## PLEOSDRAFT_1062010, 60S ribosomal protein L39 in Pleurotus ostreatus

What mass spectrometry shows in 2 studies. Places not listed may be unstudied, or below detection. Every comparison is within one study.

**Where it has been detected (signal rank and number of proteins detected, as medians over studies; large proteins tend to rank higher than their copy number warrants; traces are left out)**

* cultured cells [no. 140 of 3500 (2 studies, 120 to 160)]

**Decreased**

* Pleurotus ostreatus mycelium grown in submerged culture; xylose only vs glucose only as carbon source: 2.5-fold (n=2)
* Pleurotus ostreatus mycelium grown in submerged culture; 70% glucose/30% xylose vs glucose only as carbon source: 1.7-fold (n=2)
* Pleurotus ostreatus mycelium grown in submerged culture; 30% glucose/70% xylose vs glucose only as carbon source: 2.2-fold (n=2)